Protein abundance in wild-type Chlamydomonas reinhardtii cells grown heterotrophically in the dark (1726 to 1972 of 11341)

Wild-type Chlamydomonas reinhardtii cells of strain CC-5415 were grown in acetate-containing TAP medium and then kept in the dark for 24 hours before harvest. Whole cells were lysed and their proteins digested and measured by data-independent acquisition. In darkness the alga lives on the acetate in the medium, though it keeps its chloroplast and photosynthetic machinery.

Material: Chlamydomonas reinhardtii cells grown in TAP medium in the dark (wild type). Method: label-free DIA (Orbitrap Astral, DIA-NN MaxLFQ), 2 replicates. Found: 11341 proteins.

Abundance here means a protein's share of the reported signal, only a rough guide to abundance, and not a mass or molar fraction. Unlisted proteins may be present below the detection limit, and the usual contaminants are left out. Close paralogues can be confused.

gene,description,abundance (ppm)
CHLRE_11g467590v5,Uncharacterized protein,63
CHLRE_08g381702v5,"Succinate-semialdehyde dehydrogenase, mitochondrial",63
CHLRE_11g475850v5,Uncharacterized protein,63
CHLRE_05g239750v5,Sulfatase N-terminal domain-containing protein,63
CHLRE_06g260950v5,Uncharacterized protein,63
CHLRE_14g628050v5,Conserved oligomeric Golgi complex subunit 1,63
CHLRE_02g077750v5,Flagellar associated protein,63
CHLRE_07g326800v5,Serine/threonine-protein phosphatase 5,63
CHLRE_10g459400v5,Uncharacterized protein,63
CHLRE_14g623000v5,Uncharacterized protein,63
CHLRE_02g141950v5,CRAL-TRIO domain-containing protein,63
CHLRE_16g683550v5,Methionine synthase reductase,63
CHLRE_13g590750v5,Histone H2B,63
Cre09.g392467_4532.1.p,,63
CHLRE_03g185500v5,Inositol hexakisphosphate and diphosphoinositol-pentakisphosphate kinase,63
CHLRE_02g103850v5,Imidazoleglycerol-phosphate dehydratase,62
CHLRE_03g204350v5,ATP-dependent Clp protease proteolytic subunit,62
CHLRE_16g684150v5,DUF7880 domain-containing protein,62
CHLRE_10g442700v5,RuvB-like helicase,62
CHLRE_12g502200v5,Translation initiation factor eIF2B subunit epsilon,62
Q39591,"Dynein 14 kDa light chain, flagellar outer arm",62
CHLRE_10g434250v5,Mitochondrial inner membrane translocase,62
CHLRE_03g167250v5,Uncharacterized protein,62
CHLRE_06g284550v5,NusG-like N-terminal domain-containing protein,62
CHLRE_01g050850v5,Serine/threonine-protein phosphatase,62
CHLRE_07g320150v5,Uncharacterized protein,62
CHLRE_03g194800v5,Protein CLP1 homolog,62
CHLRE_01g023787v5,ABC transporter domain-containing protein,62
CHLRE_03g155300v5,Pherophorin domain-containing protein,62
CHLRE_12g519900v5,Mur ligase central domain-containing protein,62
CHLRE_16g658075v5,Nudix hydrolase domain-containing protein,62
CHLRE_17g715500v5,Thioredoxin domain-containing protein,62
CHLRE_01g056331v5,DJ-1/PfpI domain-containing protein,61
CHLRE_10g433000v5,glycine--tRNA ligase,61
CHLRE_04g216950v5,beta-ketoacyl-[acyl-carrier-protein] synthase III,61
CHLRE_16g694400v5,Mce/MlaD domain-containing protein,61
CHLRE_12g557250v5,Dynamin N-terminal domain-containing protein,61
CHLRE_12g523200v5,Histone-binding protein RBBP4-like N-terminal domain-containing protein,61
CHLRE_12g483850v5,Uncharacterized protein,61
CHLRE_12g487850v5,Arf,61
CHLRE_09g395650v5,Rieske-like [2Fe-2S] domain-containing protein,61
CHLRE_17g738400v5,Uncharacterized protein,61
CHLRE_16g681900v5,CpSecY,61
CHLRE_02g101000v5,Phosphoribulokinase/uridine kinase domain-containing protein,61
CHLRE_03g146507v5,serine C-palmitoyltransferase,61
CHLRE_12g499350v5,Uncharacterized protein,61
CHLRE_06g271700v5,Peptidase M20 dimerisation domain-containing protein,61
CHLRE_12g523150v5,Prefoldin subunit 5,61
CHLRE_16g685901v5,Importin N-terminal domain-containing protein,61
CHLRE_01g007600v5,Chalcone-flavonone isomerase family protein,61
CHLRE_16g671950v5,GIY-YIG domain-containing protein,61
CHLRE_06g284700v5,alanine transaminase,61
CHLRE_12g553700v5,DSBA-like thioredoxin domain-containing protein,61
Cre07.g352550_4532.1.p,,61
CHLRE_09g408464v5,Fe2OG dioxygenase domain-containing protein,61
CHLRE_05g241100v5,Uncharacterized protein,60
CHLRE_16g689647v5,Argonaute-like protein,60
Cre16.g673850_4532.1.p,,60
CHLRE_12g559450v5,C2 domain-containing protein,60
CHLRE_08g359650v5,Uncharacterized protein,60
CHLRE_13g590650v5,DUF1421 domain-containing protein,60
CHLRE_09g412150v5,Pentacotripeptide-repeat region of PRORP domain-containing protein,60
CHLRE_10g461900v5,NADP-dependent oxidoreductase domain-containing protein,60
CHLRE_13g576650v5,Phosphoribosyl-AMP cyclohydrolase domain-containing protein,60
CHLRE_02g141550v5,Lon N-terminal domain-containing protein,60
CHLRE_07g342350v5,Phosphodiesterase,60
Cre09.g801069_4532.1.p,,60
CHLRE_02g105650v5,Uncharacterized protein,60
CHLRE_02g105500v5,Peptidase M20 dimerisation domain-containing protein,60
CHLRE_07g333150v5,Uncharacterized protein,60
CHLRE_03g176550v5,Protein arginine N-methyltransferase,60
CHLRE_04g220200v5,RCK N-terminal domain-containing protein,60
CHLRE_12g540450v5,Uncharacterized protein,60
CHLRE_16g657250v5,Glyoxal or galactose oxidase,60
CHLRE_14g626200v5,procollagen-proline 4-dioxygenase,60
CHLRE_13g571700v5,Calcium-dependent protein kinase,60
CHLRE_10g429150v5,anthranilate phosphoribosyltransferase,59
CHLRE_08g384750v5,Alpha-amylase,59
CHLRE_03g178350v5,EF-hand domain-containing protein,59
CHLRE_24g755497v5,Uncharacterized protein,59
CHLRE_06g256450v5,Central apparatus associated protein C1a-34,59
CHLRE_17g741200v5,Microtubule-associated protein EB1,59
CHLRE_12g505950v5,Mitochondrial import inner membrane translocase subunit TIM50,59
CHLRE_13g562550v5,"NADPH:adrenodoxin oxidoreductase, mitochondrial",59
CHLRE_03g158950v5,Uncharacterized protein,59
CHLRE_05g237000v5,Methionine aminopeptidase,59
CHLRE_09g396800v5,Uncharacterized protein,59
CHLRE_03g184151v5,N-acetyltransferase domain-containing protein,59
CHLRE_16g662550v5,Ubiquitin-like domain-containing protein,59
CHLRE_16g673001v5,Lipid desaturase domain-containing protein,59
CHLRE_17g746597v5,Carboxypeptidase,59
CHLRE_06g260350v5,J domain-containing protein,58
CHLRE_09g403900v5,HNH nuclease domain-containing protein,58
Cre06.g252000_4532.1.p,,58
CHLRE_09g393136v5,ENTH domain-containing protein,58
Cre01.g800083_4532.1.p,,58
CHLRE_06g288500v5,Nucleotide-diphospho-sugar transferase domain-containing protein,58
CHLRE_02g090150v5,Pantoate--beta-alanine ligase,58
CHLRE_10g452750v5,Sugar phosphate transporter domain-containing protein,58
CHLRE_06g261750v5,Uncharacterized protein,58
CHLRE_06g273500v5,Apyrase,58
CHLRE_08g360950v5,Uncharacterized protein,58
CHLRE_03g197650v5,Plastid lipid-associated protein/fibrillin conserved domain-containing protein,58
CHLRE_07g339750v5,Ferrochelatase,58
CHLRE_16g683081v5,YchJ-like middle NTF2-like domain-containing protein,58
CHLRE_08g382950v5,Uncharacterized protein,58
CHLRE_12g505650v5,Uncharacterized protein,58
CHLRE_08g378150v5,Glucose-6-phosphate 1-dehydrogenase,58
CHLRE_12g537641v5,Uncharacterized protein,58
CHLRE_07g339050v5,Uncharacterized protein,58
CHLRE_06g278236v5,Methyltransferase type 11 domain-containing protein,58
CHLRE_02g095089v5,Inosine triphosphate pyrophosphatase,58
CHLRE_16g691450v5,Uncharacterized protein,58
CHLRE_36g759647v5,Sucrose phosphatase-like domain-containing protein,58
CHLRE_02g116500v5,Carboxypeptidase,58
CHLRE_12g546400v5,Dynein light chain roadblock,58
CHLRE_17g706950v5,Uncharacterized protein,58
Cre09.g399030_4532.1.p,,57
CHLRE_09g401293v5,STAS domain-containing protein,57
CHLRE_08g380201v5,Uncharacterized protein,57
CHLRE_13g577500v5,t-SNARE coiled-coil homology domain-containing protein,57
CHLRE_03g207400v5,VWFA domain-containing protein,57
CHLRE_10g457150v5,Protein FAM91A1,57
CHLRE_13g579550v5,Uncharacterized protein,57
CHLRE_12g555550v5,Gelsolin-like domain-containing protein,57
CHLRE_07g355600v5,Thioredoxin reductase,57
CHLRE_09g393450v5,FAS1 domain-containing protein,57
CHLRE_09g397660v5,Apple domain-containing protein,57
CHLRE_12g547300v5,ABC transporter domain-containing protein,57
CHLRE_01g000850v5,Uncharacterized protein,57
CHLRE_03g160200v5,procollagen-proline 4-dioxygenase,57
CHLRE_07g332300v5,Uncharacterized protein,57
CHLRE_17g732300v5,Galactokinase,57
CHLRE_01g044600v5,SMP-LTD domain-containing protein,57
CHLRE_03g167150v5,Flavin-containing monooxygenase,57
CHLRE_14g616700v5,Uncharacterized protein,56
CHLRE_08g372000v5,Uncharacterized protein,56
Cre10.g439400_4532.1.p,,56
CHLRE_13g573400v5,Uncharacterized protein,56
CHLRE_12g541550v5,Ysc84 actin-binding domain-containing protein,56
CHLRE_15g636800v5,Glutathione S-transferase,56
CHLRE_11g467560v5,Dynein axonemal assembly factor 4,56
Cre16.g801958_4532.1.p,,56
CHLRE_16g668600v5,PDZ domain-containing protein,56
CHLRE_02g103100v5,Ketoreductase domain-containing protein,56
CHLRE_03g193050v5,Uncharacterized protein,56
CHLRE_13g606050v5,Tyrosine--tRNA ligase,56
CHLRE_02g087600v5,Uncharacterized protein,56
CHLRE_02g093450v5,fructose-bisphosphate aldolase,56
CHLRE_10g435400v5,IST1-like protein,56
CHLRE_06g262850v5,Uncharacterized protein,56
CHLRE_06g296983v5,SUMO-activating enzyme subunit,56
CHLRE_03g151750v5,Sm domain-containing protein,56
CHLRE_11g482001v5,Uncharacterized protein,56
CHLRE_03g172500v5,Ubiquinol oxidase,56
CHLRE_10g453650v5,Uncharacterized protein,56
CHLRE_06g279850v5,NAD(P)-binding domain-containing protein,56
CHLRE_01g003850v5,Cytochrome P450,56
CHLRE_02g144005v5,Uncharacterized protein,56
Cre03.g176833_4532.1.p,,56
CHLRE_02g082825v5,serine--tRNA ligase,56
CHLRE_01g005850v5,Corrinoid adenosyltransferase MMAB,56
CHLRE_03g185250v5,"Starch synthase, chloroplastic/amyloplastic",56
CHLRE_01g052000v5,CobW C-terminal domain-containing protein,56
CHLRE_16g660800v5,Tim44-like domain-containing protein,55
CHLRE_09g389986v5,Uncharacterized protein,55
CHLRE_16g674050v5,Enoyl reductase (ER) domain-containing protein,55
CHLRE_08g384864v5,SH3 domain-containing protein,55
CHLRE_17g708100v5,Hypoxanthine phosphoribosyltransferase,55
CHLRE_02g073850v5,Uncharacterized protein,55
CHLRE_01g043450v5,Uncharacterized protein,55
CHLRE_12g561000v5,PPIase cyclophilin-type domain-containing protein,55
CHLRE_09g409850v5,Uncharacterized protein,55
CHLRE_10g422000v5,tRNA (guanine(26)-N(2))-dimethyltransferase,55
CHLRE_03g144707v5,"phosphoglucomutase (alpha-D-glucose-1,6-bisphosphate-dependent)",55
CHLRE_01g033350v5,Aldehyde dehydrogenase domain-containing protein,55
CHLRE_12g497350v5,Uncharacterized protein,55
CHLRE_12g503650v5,Methyltransferase type 11 domain-containing protein,55
Cre14.g801644_4532.1.p,,55
CHLRE_04g213985v5,J domain-containing protein,55
CHLRE_17g722350v5,Uncharacterized protein,55
CHLRE_12g493150v5,Vitamin K epoxide reductase domain-containing protein,55
CHLRE_13g576600v5,Protein kinase domain-containing protein,55
CHLRE_13g571750v5,MIR domain-containing protein,55
CHLRE_12g543400v5,S-(hydroxymethyl)glutathione dehydrogenase,55
CHLRE_13g605650v5,Aldehyde dehydrogenase domain-containing protein,55
CHLRE_06g290150v5,DUF7912 domain-containing protein,54
CHLRE_16g682100v5,Ketoreductase domain-containing protein,54
CHLRE_16g666050v5,Saccharopine dehydrogenase NADP binding domain-containing protein,54
CHLRE_11g467556v5,DAAF9 N-terminal domain-containing protein,54
CHLRE_12g533800v5,Peptidyl-prolyl cis-trans isomerase,54
CHLRE_04g221250v5,Uncharacterized protein,54
CHLRE_11g467612v5,Arsenite methyltransferase,54
CHLRE_01g029450v5,FACT complex subunit SSRP1,54
CHLRE_16g661900v5,ATP-dependent RNA helicase,54
CHLRE_12g534350v5,3-hydroxybutyryl-CoA dehydrogenase,54
CHLRE_12g538500v5,Small-subunit processome Utp12 domain-containing protein,54
CHLRE_06g276001v5,Uncharacterized protein,54
CHLRE_16g678000v5,Uncharacterized protein,54
CHLRE_07g313122v5,"Probable glutamyl endopeptidase, chloroplastic",54
CHLRE_06g282200v5,Uncharacterized protein,54
CHLRE_12g499900v5,Vacuolar protein sorting-associated protein 29,54
CHLRE_09g396700v5,Probable acetate kinase,54
CHLRE_06g278225v5,Uncharacterized protein,54
CHLRE_02g106850v5,Uncharacterized protein,54
CHLRE_06g260100v5,Uncharacterized protein,54
CHLRE_17g723550v5,histidinol-phosphatase,54
CHLRE_09g395800v5,Uncharacterized protein,54
Cre06.g252550_4532.1.p,,54
CHLRE_03g188500v5,Uncharacterized protein,54
CHLRE_10g423400v5,tRNA-dihydrouridine(47) synthase [NAD(P)(+)],54
CHLRE_12g520350v5,Aldehyde dehydrogenase domain-containing protein,54
CHLRE_14g617800v5,Choline transporter-like protein,53
CHLRE_17g725750v5,TROVE domain-containing protein,53
CHLRE_17g729200v5,Calcium uniporter protein C-terminal domain-containing protein,53
CHLRE_03g158800v5,S-formylglutathione hydrolase,53
CHLRE_12g524300v5,Uncharacterized protein,53
CHLRE_02g097250v5,Importin N-terminal domain-containing protein,53
CHLRE_16g659850v5,Uncharacterized protein,53
CHLRE_10g423550v5,Aromatic amino acid beta-eliminating lyase/threonine aldolase domain-containing protein,53
CHLRE_13g579850v5,Endoplasmic reticulum-Golgi intermediate compartment protein 3,53
CHLRE_03g175750v5,JmjC domain-containing protein,53
CHLRE_10g439550v5,Oxidation resistance protein 1,53
CHLRE_10g423300v5,Peptidase S9 prolyl oligopeptidase catalytic domain-containing protein,53
CHLRE_14g614350v5,Uncharacterized protein,53
CHLRE_08g372250v5,ABC transporter domain-containing protein,53
CHLRE_01g012350v5,Uncharacterized protein,53
CHLRE_15g636300v5,CAP-Gly domain-containing protein,53
CHLRE_06g251100v5,Glycylpeptide N-tetradecanoyltransferase,53
CHLRE_09g408851v5,Uncharacterized protein,52
CHLRE_12g518300v5,Coiled-coil domain-containing protein 12,52
CHLRE_03g182600v5,Uncharacterized protein,52
CHLRE_12g560900v5,Amine oxidase domain-containing protein,52
CHLRE_01g012500v5,PRA1 family protein,52
CHLRE_04g225400v5,Uncharacterized protein,52
CHLRE_06g290350v5,Uncharacterized protein,52
Cre17.g734612_4532.1.p,,52
CHLRE_10g466850v5,peptidylprolyl isomerase,52
Cre10.g801119_4532.1.p,,52
CHLRE_06g274650v5,NAD(P)-binding domain-containing protein,52
CHLRE_03g186200v5,Phosphatidate cytidylyltransferase,52
RSP3,Flagellar radial spoke protein 3,52
CHLRE_09g386731v5,Branchpoint-bridging protein,52
CHLRE_08g375650v5,Cns1/TTC4 wheel domain-containing protein,52
CHLRE_07g344900v5,Uncharacterized protein,52
CHLRE_17g708800v5,Glutathione synthetase,52
CHLRE_06g281800v5,Uncharacterized protein,52